== HHEX (Hematopoietically-expressed homeobox protein HHEX), Homo sapiens ==

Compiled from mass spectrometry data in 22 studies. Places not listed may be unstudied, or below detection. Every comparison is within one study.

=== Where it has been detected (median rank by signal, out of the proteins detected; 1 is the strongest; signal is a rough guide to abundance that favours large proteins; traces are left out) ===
- K562 cells  #4500 of 7600 (4 studies, 4200 to 5700)
- VL-17A cells  #4100 of 6100 (1 study)
- T-ALL cells  #4700 of 7500 (1 study)
- hESC-derived organoids  #4900 of 7200 (1 study)
- mobilized peripheral blood CD34+ cells  #5400 of 8300 (1 study)
- A549 cells  #5300 of 7900 (1 study)
- Huh7 cells  #6000 of 9000 (2 studies, 5700 to 6400)
- MDA-MB-468 cells  #7400 of 11000 (1 study)

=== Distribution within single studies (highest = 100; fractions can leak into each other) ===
- KOPN-8 cells 100, RPMI-8402 cells 87, MHH-CALL-4 cells 80, COG-LL-394h cells 78, down to MOLT-3 cells 8

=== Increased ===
- cultured human cells | covalent PIN1 inhibitor CL74 vs DMSO | 1.5-fold (n=2)
- human HEK293T cells | MG132 vs DMSO in complete medium | 3.5-fold (n=4)
- human HEK293T cells | MG132 vs DMSO in cysteine-free medium | 2.1-fold (n=4)
- human Ff-I01 iPSCs differentiated into hepatocyte-like cells in 2D culture | day 4 of differentiation vs day 0 iPSCs | 18-fold (n=2)
- human Ff-I01 iPSCs differentiated into hepatocyte-like cells in 2D culture | day 7 of differentiation vs day 0 iPSCs | 7.6-fold (n=3)
- human Ff-I01 iPSCs differentiated into hepatocyte-like cells in 2D culture | day 9 of differentiation vs day 0 iPSCs | 5.4-fold (n=3)
- human Ff-I01 iPSCs differentiated into hepatocyte-like cells in 2D culture | day 11 of differentiation vs day 0 iPSCs | 3.8-fold (n=3)

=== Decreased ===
- human A549 lung epithelial cells | A. baumannii outer membrane vesicles (100 μg/ml, 3 h) vs PBS | 2.2-fold (n=5)
- human A549-ACE2 cells | SARS-CoV-2 infection (24 h) vs uninfected | 1.9-fold (n=2)
- human HepG2 hepatoma cells | diclofenac plus interleukin-6 vs interleukin-6 alone | 2.7-fold (n=3)
- human HepG2 hepatoma cells | diclofenac vs DMSO vehicle | 1.7-fold (n=3)
- human induced pluripotent stem cells 201B7 vs human dermal fibroblasts HDF1388 in culture | iPSC 201B7 vs parental dermal fibroblasts | quantified only in Fibroblasts (n=3)
- human K562 leukemia cells | CDS2 knockout vs control sgRNA | 2.9-fold (n=4)
- human VL-17A cells (HepG2 derivative overexpressing alcohol dehydrogenase and CYP2E1) | 100 mM ethanol for 48 h vs untreated | 2.4-fold (n=5)

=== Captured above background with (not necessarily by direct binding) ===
- streptavidin pull-downs of biotinylated proteins from human A375 melanoma cells expressing TurboID-HMGB2 vs streptavidin pull-downs of biotinylated proteins from human A375 melanoma cells expressing nuclear-localized TurboID | TurboID-HMGB2 pull-down vs nuclear-localized TurboID control | 2.1-fold (n=3)
- neutravidin pull-downs of biotinylated proteins from human NB4 cells expressing BirA ligase | C/EBPα p30-BirA vs BirA alone | quantified only in p30-BirA (n=4)